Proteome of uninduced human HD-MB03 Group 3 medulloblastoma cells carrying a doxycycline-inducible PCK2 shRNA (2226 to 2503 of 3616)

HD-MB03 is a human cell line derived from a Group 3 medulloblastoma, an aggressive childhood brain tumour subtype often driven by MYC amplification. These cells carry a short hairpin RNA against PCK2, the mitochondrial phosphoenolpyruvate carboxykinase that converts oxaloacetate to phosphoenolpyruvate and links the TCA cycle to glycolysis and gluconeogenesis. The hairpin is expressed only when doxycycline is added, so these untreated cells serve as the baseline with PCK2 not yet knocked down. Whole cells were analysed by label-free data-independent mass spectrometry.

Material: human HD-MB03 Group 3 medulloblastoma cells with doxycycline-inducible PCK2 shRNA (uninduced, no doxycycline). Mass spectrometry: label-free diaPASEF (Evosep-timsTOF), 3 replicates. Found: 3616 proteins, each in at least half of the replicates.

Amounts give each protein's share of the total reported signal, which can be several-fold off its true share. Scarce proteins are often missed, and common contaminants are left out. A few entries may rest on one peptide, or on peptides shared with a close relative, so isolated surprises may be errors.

| rank | gene | accession | share (ppm) | detected in |
| --- | --- | --- | --- | --- |
| 2226 | METAP1 | P53582 | 74 | 3/3 |
| 2227 | LSM14A | Q8ND56 | 74 | 3/3 |
| 2228 | PPP5C | P53041 | 73 | 3/3 |
| 2229 | TRUB1 | Q8WWH5 | 73 | 3/3 |
| 2230 | RBM26 | Q5T8P6 | 73 | 3/3 |
| 2231 | WASHC2C | Q9Y4E1 | 73 | 3/3 |
| 2232 | LUC7L3 | O95232 | 73 | 3/3 |
| 2233 | BRD3 | Q15059 | 73 | 3/3 |
| 2234 | CCDC9 | Q9Y3X0 | 73 | 3/3 |
| 2235 | NDUFAF3 | Q9BU61 | 73 | 3/3 |
| 2236 | CDCA8 | Q53HL2 | 73 | 3/3 |
| 2237 | LEMD2 | Q8NC56 | 73 | 3/3 |
| 2238 | G6PD | P11413 | 73 | 3/3 |
| 2239 | NOC4L | Q9BVI4 | 73 | 3/3 |
| 2240 | RPAP3 | Q9H6T3 | 73 | 3/3 |
| 2241 | RHEB | Q15382 | 73 | 3/3 |
| 2242 | ZC3H7B | Q9UGR2 | 73 | 3/3 |
| 2243 | PELO | Q9BRX2 | 73 | 3/3 |
| 2244 | DBT | P11182 | 73 | 3/3 |
| 2245 | CALD1 | Q05682 | 73 | 3/3 |
| 2246 | EHMT1 | Q9H9B1 | 73 | 3/3 |
| 2247 | SMCHD1 | A6NHR9 | 73 | 3/3 |
| 2248 | PRPSAP1 | Q14558 | 73 | 3/3 |
| 2249 | CENPV | Q7Z7K6 | 73 | 3/3 |
| 2250 | TMEM205 | Q6UW68 | 73 | 3/3 |
| 2251 | GALM | Q96C23 | 72 | 3/3 |
| 2252 | CLPTM1 | O96005 | 72 | 3/3 |
| 2253 | ADAM10 | O14672 | 72 | 3/3 |
| 2254 | CTNNBL1 | Q8WYA6 | 72 | 3/3 |
| 2255 | PIK3C3 | Q8NEB9 | 72 | 3/3 |
| 2256 | NSDHL | Q15738 | 72 | 2/3 |
| 2257 | MSI2 | Q96DH6 | 72 | 3/3 |
| 2258 | ZMYM4 | Q5VZL5 | 72 | 3/3 |
| 2259 | MPHOSPH6 | Q99547 | 72 | 3/3 |
| 2260 | RBM28 | Q9NW13 | 72 | 3/3 |
| 2261 | ATP6V1B2 | P21281 | 72 | 3/3 |
| 2262 | DBNL | Q9UJU6 | 72 | 3/3 |
| 2263 | DMAP1 | Q9NPF5 | 72 | 3/3 |
| 2264 | EHD4 | Q9H223 | 72 | 3/3 |
| 2265 | SMYD3 | Q9H7B4 | 72 | 3/3 |
| 2266 | PIK3C2A | O00443 | 72 | 3/3 |
| 2267 | SNX17 | Q15036 | 72 | 3/3 |
| 2268 | PEX19 | P40855 | 72 | 2/3 |
| 2269 | CRACD | Q6ZU35 | 72 | 2/3 |
| 2270 | SPEN | Q96T58 | 72 | 3/3 |
| 2271 | ECT2 | Q9H8V3 | 71 | 3/3 |
| 2272 | INTS1 | Q8N201 | 71 | 3/3 |
| 2273 | BAIAP2 | Q9UQB8 | 71 | 3/3 |
| 2274 | XPNPEP3 | Q9NQH7 | 71 | 3/3 |
| 2275 | PTGES2 | Q9H7Z7 | 71 | 2/3 |
| 2276 | CHP1 | Q99653 | 71 | 2/3 |
| 2277 | NANS | Q9NR45 | 71 | 3/3 |
| 2278 | EPDR1 | Q9UM22 | 71 | 3/3 |
| 2279 | MRPS2 | Q9Y399 | 71 | 3/3 |
| 2280 | CDK2 | P24941 | 71 | 3/3 |
| 2281 | DCLRE1A | Q6PJP8 | 71 | 2/3 |
| 2282 | PRKAG1 | P54619 | 71 | 3/3 |
| 2283 | NR2F2 | P24468 | 71 | 2/3 |
| 2284 | EMC8 | O43402 | 71 | 3/3 |
| 2285 | GTF2F1 | P35269 | 71 | 3/3 |
| 2286 | ZNF268/ZNF300 | Q14587 | 71 | 3/3 |
| 2287 | PTCD3 | Q96EY7 | 71 | 3/3 |
| 2288 | DCUN1D5 | Q9BTE7 | 71 | 3/3 |
| 2289 | TRA2B | P62995 | 71 | 3/3 |
| 2290 | ZC3HAV1 | Q7Z2W4 | 71 | 3/3 |
| 2291 | SF1 | Q15637 | 71 | 2/3 |
| 2292 | VWA8 | A3KMH1 | 71 | 3/3 |
| 2293 | POMP | Q9Y244 | 70 | 3/3 |
| 2294 | CDC40 | O60508 | 70 | 3/3 |
| 2295 | RSRC1 | Q96IZ7 | 70 | 3/3 |
| 2296 | SYT1 | P21579 | 70 | 3/3 |
| 2297 | SCAF8 | Q9UPN6 | 70 | 2/3 |
| 2298 | RIOK1 | Q9BRS2 | 70 | 3/3 |
| 2299 | SRFBP1 | Q8NEF9 | 70 | 3/3 |
| 2300 | KMT2C | Q8NEZ4 | 70 | 2/3 |
| 2301 | GLUL | P15104 | 70 | 2/3 |
| 2302 | PPM1A | P35813 | 70 | 3/3 |
| 2303 | NDUFB4 | O95168 | 70 | 2/3 |
| 2304 | LRCH1 | Q9Y2L9 | 70 | 3/3 |
| 2305 | NOP53 | Q9NZM5 | 70 | 3/3 |
| 2306 | PTBP3 | O95758 | 70 | 3/3 |
| 2307 | DNAJB11 | Q9UBS4 | 70 | 3/3 |
| 2308 | NIT2 | Q9NQR4 | 70 | 3/3 |
| 2309 | WDR82 | Q6UXN9 | 70 | 2/3 |
| 2310 | MRPS10 | P82664 | 70 | 3/3 |
| 2311 | SRPK2 | P78362 | 70 | 3/3 |
| 2312 | CTSA | P10619 | 70 | 3/3 |
| 2313 | BIN1 | O00499 | 69 | 3/3 |
| 2314 | PTPRF | P10586 | 69 | 3/3 |
| 2315 | ORC2 | Q13416 | 69 | 3/3 |
| 2316 | MPHOSPH10 | O00566 | 69 | 3/3 |
| 2317 | PEX5 | P50542 | 69 | 3/3 |
| 2318 | SMG8 | Q8ND04 | 69 | 3/3 |
| 2319 | PLCG1 | P19174 | 69 | 3/3 |
| 2320 | RIBC2 | Q9H4K1 | 69 | 3/3 |
| 2321 | MSI1 | O43347 | 69 | 2/3 |
| 2322 | THOC3 | Q96J01 | 69 | 3/3 |
| 2323 | BAG3 | O95817 | 69 | 3/3 |
| 2324 | CDC123 | O75794 | 69 | 3/3 |
| 2325 | XPO7 | Q9UIA9 | 69 | 3/3 |
| 2326 | TBC1D4 | O60343 | 69 | 3/3 |
| 2327 | PDS5B | Q9NTI5 | 69 | 3/3 |
| 2328 | CHMP5 | Q9NZZ3 | 69 | 2/3 |
| 2329 | UBL4A | P11441 | 69 | 3/3 |
| 2330 | VPS13A | Q96RL7 | 69 | 3/3 |
| 2331 | ACAD9 | Q9H845 | 69 | 3/3 |
| 2332 | SMPD4 | Q9NXE4 | 69 | 3/3 |
| 2333 | MRPL46 | Q9H2W6 | 69 | 3/3 |
| 2334 | STAMBP | O95630 | 68 | 3/3 |
| 2335 | TIMM8B | Q9Y5J9 | 68 | 2/3 |
| 2336 | NDUFA8 | P51970 | 68 | 3/3 |
| 2337 | ALKBH5 | Q6P6C2 | 68 | 3/3 |
| 2338 | CMAS | Q8NFW8 | 68 | 3/3 |
| 2339 | ARHGEF7 | Q14155 | 68 | 2/3 |
| 2340 | ZNF598 | Q86UK7 | 68 | 2/3 |
| 2341 | SELENOF | O60613 | 68 | 3/3 |
| 2342 | CYRIB | Q9NUQ9 | 68 | 3/3 |
| 2343 | DUSP12 | Q9UNI6 | 68 | 2/3 |
| 2344 | CDCA5 | Q96FF9 | 68 | 3/3 |
| 2345 | NRDC | O43847 | 68 | 3/3 |
| 2346 | PPIL4 | Q8WUA2 | 68 | 3/3 |
| 2347 | GOLGA3 | Q08378 | 68 | 3/3 |
| 2348 | UNC45A | Q9H3U1 | 68 | 3/3 |
| 2349 | ANKRD52 | Q8NB46 | 67 | 3/3 |
| 2350 | WTAP | Q15007 | 67 | 3/3 |
| 2351 | DDX24 | Q9GZR7 | 67 | 3/3 |
| 2352 | WDR18 | Q9BV38 | 67 | 3/3 |
| 2353 | KIF4A | O95239 | 67 | 3/3 |
| 2354 | CSNK1G3 | Q9Y6M4 | 67 | 2/3 |
| 2355 | SELENOH | Q8IZQ5 | 67 | 3/3 |
| 2356 | ZC3H3 | Q8IXZ2 | 67 | 3/3 |
| 2357 | NCAM1 | P13591 | 67 | 3/3 |
| 2358 | CCDC43 | Q96MW1 | 67 | 3/3 |
| 2359 | LIG3 | P49916 | 67 | 3/3 |
| 2360 | STX3 | Q13277 | 67 | 3/3 |
| 2361 | FYCO1 | Q9BQS8 | 67 | 3/3 |
| 2362 | SCML2 | Q9UQR0 | 67 | 3/3 |
| 2363 | STRN3 | Q13033 | 67 | 3/3 |
| 2364 | MRPS18B | Q9Y676 | 67 | 2/3 |
| 2365 | CELF2 | O95319 | 67 | 3/3 |
| 2366 | ERGIC1 | Q969X5 | 67 | 3/3 |
| 2367 | TGFBI | Q15582 | 67 | 3/3 |
| 2368 | UTP25 | Q68CQ4 | 67 | 3/3 |
| 2369 | NUDT19 | A8MXV4 | 66 | 3/3 |
| 2370 | GNE | Q9Y223 | 66 | 3/3 |
| 2371 | PPP1R10 | Q96QC0 | 66 | 3/3 |
| 2372 | TMCO1 | Q9UM00 | 66 | 3/3 |
| 2373 | PIK3C2B | O00750 | 66 | 3/3 |
| 2374 | EPN2 | O95208 | 66 | 2/3 |
| 2375 | ALKBH2 | Q6NS38 | 66 | 3/3 |
| 2376 | TRMT5 | Q32P41 | 66 | 3/3 |
| 2377 | SRCAP | Q6ZRS2 | 66 | 3/3 |
| 2378 | AFDN | P55196 | 66 | 3/3 |
| 2379 | MAP2K7 | O14733 | 66 | 3/3 |
| 2380 | NUDT4 | Q9NZJ9 | 66 | 3/3 |
| 2381 | PHAX | Q9H814 | 66 | 2/3 |
| 2382 | APPL1 | Q9UKG1 | 66 | 3/3 |
| 2383 | ASDURF | L0R819 | 66 | 3/3 |
| 2384 | YTHDF3 | Q7Z739 | 66 | 3/3 |
| 2385 | HBS1L | Q9Y450 | 66 | 3/3 |
| 2386 | GADD45GIP1 | Q8TAE8 | 66 | 3/3 |
| 2387 | LRRC41 | Q15345 | 66 | 3/3 |
| 2388 | RHBDF2 | Q6PJF5 | 66 | 3/3 |
| 2389 | BRIX1 | Q8TDN6 | 66 | 3/3 |
| 2390 | MRPL13 | Q9BYD1 | 66 | 3/3 |
| 2391 | MED1 | Q15648 | 66 | 3/3 |
| 2392 | ZNF146 | Q15072 | 65 | 3/3 |
| 2393 | PRIM2 | P49643 | 65 | 3/3 |
| 2394 | STAM | Q92783 | 65 | 3/3 |
| 2395 | TIMM17B | O60830 | 65 | 3/3 |
| 2396 | TST | Q16762 | 65 | 3/3 |
| 2397 | GMFB | P60983 | 65 | 2/3 |
| 2398 | GLRX5 | Q86SX6 | 65 | 3/3 |
| 2399 | SIRT1 | Q96EB6 | 65 | 3/3 |
| 2400 | COX6B1 | P14854 | 65 | 3/3 |
| 2401 | PYGL | P06737 | 65 | 3/3 |
| 2402 | XRCC1 | P18887 | 65 | 3/3 |
| 2403 | SYMPK | Q92797 | 65 | 3/3 |
| 2404 | NUP58 | Q9BVL2 | 65 | 3/3 |
| 2405 | PTBP2 | Q9UKA9 | 65 | 3/3 |
| 2406 | NT5C3A | Q9H0P0 | 65 | 3/3 |
| 2407 | ELP1 | O95163 | 65 | 3/3 |
| 2408 | LRRC20 | Q8TCA0 | 65 | 3/3 |
| 2409 | IRS1 | P35568 | 64 | 2/3 |
| 2410 | AP1G1 | O43747 | 64 | 3/3 |
| 2411 | USP13 | Q92995 | 64 | 3/3 |
| 2412 | ERH | P84090 | 64 | 3/3 |
| 2413 | ESYT2 | A0FGR8 | 64 | 3/3 |
| 2414 | GCA | P28676 | 64 | 3/3 |
| 2415 | GAK | O14976 | 64 | 3/3 |
| 2416 | CLINT1 | Q14677 | 64 | 3/3 |
| 2417 | PPP1R7 | Q15435 | 64 | 3/3 |
| 2418 | TAF15 | Q92804 | 64 | 3/3 |
| 2419 | LARP7 | Q4G0J3 | 64 | 3/3 |
| 2420 | NRM | Q8IXM6 | 64 | 3/3 |
| 2421 | CXADR | P78310 | 64 | 3/3 |
| 2422 | SNRNP27 | Q8WVK2 | 64 | 3/3 |
| 2423 | UBXN6 | Q9BZV1 | 64 | 3/3 |
| 2424 | GORASP2 | Q9H8Y8 | 64 | 3/3 |
| 2425 | NOA1 | Q8NC60 | 64 | 3/3 |
| 2426 | PTPN2 | P17706 | 64 | 3/3 |
| 2427 | NDUFS5 | O43920 | 64 | 2/3 |
| 2428 | ARFGAP1 | Q8N6T3 | 64 | 3/3 |
| 2429 | IST1 | P53990 | 64 | 3/3 |
| 2430 | ZNF428 | Q96B54 | 63 | 3/3 |
| 2431 | MCRIP1 | C9JLW8 | 63 | 3/3 |
| 2432 | RSF1 | Q96T23 | 63 | 3/3 |
| 2433 | SLC6A15 | Q9H2J7 | 63 | 3/3 |
| 2434 | UBQLN4 | Q9NRR5 | 63 | 2/3 |
| 2435 | PCYOX1 | Q9UHG3 | 63 | 3/3 |
| 2436 | ECHDC1 | Q9NTX5 | 63 | 3/3 |
| 2437 | SNX9 | Q9Y5X1 | 63 | 3/3 |
| 2438 | KMT2D | O14686 | 63 | 3/3 |
| 2439 | DRAP1 | Q14919 | 63 | 3/3 |
| 2440 | CBX1 | P83916 | 63 | 3/3 |
| 2441 | FN3KRP | Q9HA64 | 63 | 3/3 |
| 2442 | MAPKAPK2 | P49137 | 63 | 2/3 |
| 2443 | GLCE | O94923 | 63 | 3/3 |
| 2444 | PCID2 | Q5JVF3 | 63 | 3/3 |
| 2445 | PTER | Q96BW5 | 63 | 3/3 |
| 2446 | EXOSC7 | Q15024 | 63 | 3/3 |
| 2447 | CRK | P46108 | 63 | 3/3 |
| 2448 | MRPL48 | Q96GC5 | 63 | 3/3 |
| 2449 | TAF5 | Q15542 | 63 | 3/3 |
| 2450 | CSPG4 | Q6UVK1 | 63 | 3/3 |
| 2451 | RBM42 | Q9BTD8 | 63 | 2/3 |
| 2452 | SMARCC2 | Q8TAQ2 | 63 | 3/3 |
| 2453 | QPCTL | Q9NXS2 | 63 | 3/3 |
| 2454 | THOC7 | Q6I9Y2 | 63 | 2/3 |
| 2455 | PSMA2 | P25787 | 63 | 3/3 |
| 2456 | C1QBP | Q07021 | 63 | 3/3 |
| 2457 | ATP5F1E/ATP5F1EP2 | P56381 | 63 | 3/3 |
| 2458 | ASPSCR1 | Q9BZE9 | 62 | 3/3 |
| 2459 | RBBP5 | Q15291 | 62 | 3/3 |
| 2460 | TUBGCP3 | Q96CW5 | 62 | 3/3 |
| 2461 | NMD3 | Q96D46 | 62 | 3/3 |
| 2462 | UBE2D1/UBE2D4 | P51668 | 62 | 3/3 |
| 2463 | AGFG1 | P52594 | 62 | 3/3 |
| 2464 | APOL2 | Q9BQE5 | 62 | 2/3 |
| 2465 | LNPEP | Q9UIQ6 | 62 | 3/3 |
| 2466 | SFSWAP | Q12872 | 62 | 3/3 |
| 2467 | EPS8 | Q12929 | 62 | 3/3 |
| 2468 | TRMT2A | Q8IZ69 | 62 | 3/3 |
| 2469 | COPS8 | Q99627 | 62 | 3/3 |
| 2470 | DHX8 | Q14562 | 62 | 3/3 |
| 2471 | DNAAF10 | Q96MX6 | 62 | 2/3 |
| 2472 | FHL1 | Q13642 | 62 | 3/3 |
| 2473 | TMX4 | Q9H1E5 | 62 | 3/3 |
| 2474 | CKAP2 | Q8WWK9 | 62 | 2/3 |
| 2475 | OCRL | Q01968 | 62 | 3/3 |
| 2476 | GAPVD1 | Q14C86 | 62 | 3/3 |
| 2477 | RPS24 | P62847 | 62 | 3/3 |
| 2478 | CHMP1A | Q9HD42 | 62 | 2/3 |
| 2479 | PPP2R5D | Q14738 | 62 | 3/3 |
| 2480 | NIN | Q8N4C6 | 62 | 3/3 |
| 2481 | FKBP8 | Q14318 | 61 | 3/3 |
| 2482 | TWF1 | Q12792 | 61 | 3/3 |
| 2483 | MRM3 | Q9HC36 | 61 | 3/3 |
| 2484 | TMA16 | Q96EY4 | 61 | 3/3 |
| 2485 | EPHX1 | P07099 | 61 | 3/3 |
| 2486 | ARFIP2 | P53365 | 61 | 3/3 |
| 2487 | AKAP8 | O43823 | 61 | 3/3 |
| 2488 | CNOT2 | Q9NZN8 | 61 | 3/3 |
| 2489 | PRMT3 | O60678 | 61 | 2/3 |
| 2490 | ZNF280C | Q8ND82 | 61 | 2/3 |
| 2491 | COL12A1 | Q99715 | 61 | 3/3 |
| 2492 | MRPL53 | Q96EL3 | 61 | 3/3 |
| 2493 | TRIM72 | Q6ZMU5 | 61 | 3/3 |
| 2494 | SLC25A11 | Q02978 | 61 | 3/3 |
| 2495 | MLH1 | P40692 | 61 | 3/3 |
| 2496 | MTAP | Q13126 | 61 | 3/3 |
| 2497 | DCAF1 | Q9Y4B6 | 61 | 3/3 |
| 2498 | COMMD3 | Q9UBI1 | 61 | 3/3 |
| 2499 | MEF2D | Q14814 | 60 | 3/3 |
| 2500 | DHX40 | Q8IX18 | 60 | 3/3 |
| 2501 | METTL1 | Q9UBP6 | 60 | 2/3 |
| 2502 | G3BP2 | Q9UN86 | 60 | 2/3 |
| 2503 | NDUFB8 | O95169 | 60 | 2/3 |